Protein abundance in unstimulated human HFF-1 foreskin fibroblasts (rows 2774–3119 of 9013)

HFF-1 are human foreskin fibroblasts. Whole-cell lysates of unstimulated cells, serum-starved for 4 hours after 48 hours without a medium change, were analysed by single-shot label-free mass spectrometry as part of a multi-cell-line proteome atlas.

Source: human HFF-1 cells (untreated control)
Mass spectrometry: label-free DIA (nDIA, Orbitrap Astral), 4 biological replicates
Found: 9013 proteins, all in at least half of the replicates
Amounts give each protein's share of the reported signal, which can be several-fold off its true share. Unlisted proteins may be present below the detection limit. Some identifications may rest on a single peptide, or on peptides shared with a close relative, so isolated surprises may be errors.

DNAJC2: 40 ppm; CHRM2: 40 ppm; WDFY1: 40 ppm; GPR179: 40 ppm; COG6: 40 ppm; DOCK5: 40 ppm; WDR44: 40 ppm; TMEM106B: 40 ppm; HRAS: 40 ppm; YIF1B: 40 ppm; PTBP2: 40 ppm; CIAO2B: 40 ppm; SCRN2: 40 ppm; PTTG1IP: 40 ppm; IRAK4: 40 ppm; SORT1: 40 ppm; MGLL: 40 ppm; CDC16: 40 ppm; ELP3: 40 ppm; SLFN5: 40 ppm; MGAT1: 40 ppm; ADAMTS16: 40 ppm; GOLIM4: 40 ppm; USP15: 40 ppm; ARMC10: 40 ppm.
DCK: 40 ppm; ZFPL1: 40 ppm; GREM1: 40 ppm; ERGIC2: 40 ppm; ZCCHC3: 40 ppm; GOLGA3: 40 ppm; LBH: 40 ppm; GPRC5A: 40 ppm; GRN: 40 ppm; IWS1: 40 ppm; TRIP4: 40 ppm; ELAC2: 40 ppm; CDC73: 40 ppm; IQGAP2: 40 ppm; CLIP1: 40 ppm; STARD9: 39 ppm; RILPL1: 39 ppm; PIH1D1: 39 ppm; CFAP20: 39 ppm; PNPLA8: 39 ppm; DLG1: 39 ppm; FILIP1L: 39 ppm; EMILIN2: 39 ppm; NUMBL: 39 ppm; FAF1: 39 ppm.
ANKFY1: 39 ppm; PFKFB4: 39 ppm; THBS2: 39 ppm; RRAGB: 39 ppm; CHTF18: 39 ppm; RPS6KA3: 39 ppm; CHMP1B: 39 ppm; MPC1: 39 ppm; KIF1C: 39 ppm; POLR2C: 39 ppm; DDX41: 39 ppm; MOSPD2: 39 ppm; TNC: 39 ppm; CDK11B: 39 ppm; SNX4: 39 ppm; LUM: 39 ppm; TRAPPC1: 39 ppm; ANAPC7: 39 ppm; YIPF4: 39 ppm; IGFBP7: 39 ppm; IFIT5: 39 ppm; USE1: 39 ppm; YIF1A: 39 ppm; SFT2D2: 39 ppm; PGM2: 39 ppm.
YTHDF2: 39 ppm; UBE3C: 39 ppm; POLR2F: 39 ppm; BLOC1S2: 39 ppm; WASHC2A: 39 ppm; ITPRID2: 39 ppm; VPS35L: 39 ppm; RBPMS2: 39 ppm; P3H3: 39 ppm; FLYWCH2: 39 ppm; UBXN7: 39 ppm; PI4K2A: 39 ppm; MRPS18A: 38 ppm; C1D: 38 ppm; MT-ATP6: 38 ppm; GCA: 38 ppm; HDAC2: 38 ppm; SAP18: 38 ppm; EIF2AK4: 38 ppm; CNTNAP1: 38 ppm; ECE1: 38 ppm; NACC1: 38 ppm; HECTD4: 38 ppm; LZTFL1: 38 ppm; SMARCA1: 38 ppm.
SVIL: 38 ppm; NELFE: 38 ppm; TBC1D9B: 38 ppm; LGMN: 38 ppm; PPIL4: 38 ppm; CELF1: 38 ppm; MIA3: 38 ppm; ZNF638: 38 ppm; BOP1: 38 ppm; SAMHD1: 38 ppm; RBM7: 38 ppm; CDK16: 38 ppm; HDDC2: 38 ppm; MRPS31: 38 ppm; RPL37A: 38 ppm; ENY2: 38 ppm; NDRG1: 38 ppm; THUMPD1: 38 ppm; CNOT6: 38 ppm; KGD4: 38 ppm; MARK2: 38 ppm; UTP20: 38 ppm; ARSI: 38 ppm; CCDC134: 38 ppm; POLDIP2: 38 ppm.
ANKMY2: 38 ppm; PDCD2: 38 ppm; RCL1: 38 ppm; WDR33: 38 ppm; SLC27A4: 38 ppm; NFKB2: 38 ppm; POLR2K: 38 ppm; ADISSP: 38 ppm; SDC4: 38 ppm; SEPTIN6: 38 ppm; DHX29: 38 ppm; ABCC4: 37 ppm; LTV1: 37 ppm; FAM136A: 37 ppm; MAD2L1: 37 ppm; HK3: 37 ppm; ABCD2: 37 ppm; SART1: 37 ppm; PIEZO1: 37 ppm; WDR26: 37 ppm; MCAM: 37 ppm; PLEKHA5: 37 ppm; TOM1: 37 ppm; C11orf98: 37 ppm; SDF2L1: 37 ppm.
CDC27: 37 ppm; MAPKAPK3: 37 ppm; ENO2: 37 ppm; PUM1: 37 ppm; ELMOD2: 37 ppm; UBE2B: 37 ppm; ATP6AP2: 37 ppm; ADAM17: 37 ppm; STX8: 37 ppm; ZW10: 37 ppm; HS1BP3: 37 ppm; HEATR3: 37 ppm; LEO1: 37 ppm; VPS13C: 37 ppm; MYO9A: 37 ppm; TBC1D13: 37 ppm; COX7A2L: 37 ppm; SMARCC2: 37 ppm; CAPN5: 37 ppm; LSM14A: 37 ppm; PIP4K2B: 37 ppm; CD151: 37 ppm; MSRB3: 37 ppm; UBFD1: 37 ppm; NOC2L: 37 ppm.
SSH3: 37 ppm; SHC1: 37 ppm; ADO: 37 ppm; KIF13B: 37 ppm; AGO1: 37 ppm; HOOK3: 37 ppm; GOLM2: 37 ppm; RNF185: 37 ppm; PODXL: 37 ppm; DTD1: 37 ppm; ACOX2: 37 ppm; ENDOG: 37 ppm; POLR1C: 37 ppm; CHCHD7: 37 ppm; RABGAP1: 37 ppm; ZNF346: 37 ppm; FAM114A2: 37 ppm; VPS11: 37 ppm; GPN1: 37 ppm; RAVER1: 37 ppm; MOB2: 37 ppm; DPYD: 37 ppm; ARMC6: 37 ppm; FAM234A: 37 ppm; CYSTM1: 37 ppm.
UBXN4: 37 ppm; ENSA: 37 ppm; GCLC: 37 ppm; RAB12: 37 ppm; SMARCA4: 37 ppm; PPIE: 37 ppm; RRP1: 37 ppm; RBBP9: 36 ppm; TMED1: 36 ppm; COMMD5: 36 ppm; PPP4R3A: 36 ppm; OAS3: 36 ppm; EIF4EBP1: 36 ppm; TBCC: 36 ppm; ACTR1B: 36 ppm; AGGF1: 36 ppm; ENOPH1: 36 ppm; FITM2: 36 ppm; BID: 36 ppm; RFC4: 36 ppm; BLM: 36 ppm; ABHD10: 36 ppm; HTRA1: 36 ppm; VAC14: 36 ppm; GAS6: 36 ppm.
CSNK1A1: 36 ppm; HOOK1: 36 ppm; CNOT10: 36 ppm; L1CAM: 36 ppm; CD58: 36 ppm; NELFCD: 36 ppm; DBR1: 36 ppm; ARMC1: 36 ppm; PAXBP1: 36 ppm; WDR5: 36 ppm; CSTF3: 36 ppm; PSME3IP1: 36 ppm; CNPY3: 36 ppm; SPPL2A: 36 ppm; RHOT1: 36 ppm; HTRA2: 36 ppm; MSTO1: 36 ppm; AASDHPPT: 36 ppm; CGGBP1: 36 ppm; GSK3B: 36 ppm; PTGS1: 36 ppm; OSBPL3: 36 ppm; MRPL15: 36 ppm; MSH2: 36 ppm; PLPP3: 36 ppm.
BOLA2: 36 ppm; C1R: 36 ppm; LTBP2: 36 ppm; HYPK: 36 ppm; TMEM11: 36 ppm; CYTH2: 36 ppm; ATXN2: 36 ppm; STARD7: 36 ppm; DCUN1D5: 36 ppm; RPS6KB1: 36 ppm; TANGO2: 36 ppm; MRC2: 36 ppm; SLC44A2: 36 ppm; GNG10: 36 ppm; CDK5: 36 ppm; MAP2K1: 36 ppm; CTTNBP2NL: 36 ppm; MT-ND1: 36 ppm; USP47: 36 ppm; GPAA1: 36 ppm; PATL1: 36 ppm; SEL1L: 36 ppm; RBM38: 35 ppm; LCMT1: 35 ppm; CNOT7: 35 ppm.
GIT2: 35 ppm; SP100: 35 ppm; BCAT2: 35 ppm; SRA1: 35 ppm; GCC1: 35 ppm; DCAKD: 35 ppm; DHX30: 35 ppm; IFIT1: 35 ppm; NMD3: 35 ppm; SH3BP4: 35 ppm; EFL1: 35 ppm; SERPINE2: 35 ppm; NXF1: 35 ppm; GMDS: 35 ppm; KIAA0319L: 35 ppm; BABAM2: 35 ppm; PIK3C2A: 35 ppm; REPS1: 35 ppm; SMS: 35 ppm; GOLGB1: 35 ppm; NDUFB6: 35 ppm; DNAJC11: 35 ppm; CTSL: 35 ppm; CCDC185: 35 ppm; NRP1: 35 ppm.
NDUFAF2: 35 ppm; SGPL1: 35 ppm; PROCR: 35 ppm; VTI1B: 35 ppm; RETREG3: 35 ppm; ATAD1: 35 ppm; DHRS1: 35 ppm; PIK3C3: 35 ppm; SEC24B: 35 ppm; LYRM7: 35 ppm; KPNA4: 35 ppm; ARMC8: 35 ppm; TBC1D17: 35 ppm; SEC24A: 35 ppm; CDK8: 35 ppm; PDS5A: 35 ppm; GGA2: 35 ppm; TRAPPC4: 35 ppm; QTRT1: 35 ppm; QSOX1: 35 ppm; AGA: 35 ppm; NOSTRIN: 35 ppm; SMNDC1: 34 ppm; CHERP: 34 ppm; ASAP1: 34 ppm.
MACROH2A2: 34 ppm; VPS4A: 34 ppm; WDR75: 34 ppm; NAGLU: 34 ppm; SOAT1: 34 ppm; PRRX1: 34 ppm; STAG1: 34 ppm; SLC44A1: 34 ppm; CLU: 34 ppm; TMEM245: 34 ppm; CDC23: 34 ppm; AFAP1: 34 ppm; TBRG4: 34 ppm; GALNT1: 34 ppm; MSRB2: 34 ppm; PPM1B: 34 ppm; TTI2: 34 ppm; SNX12: 34 ppm; NF1: 34 ppm; UCK2: 34 ppm; AGO2: 34 ppm.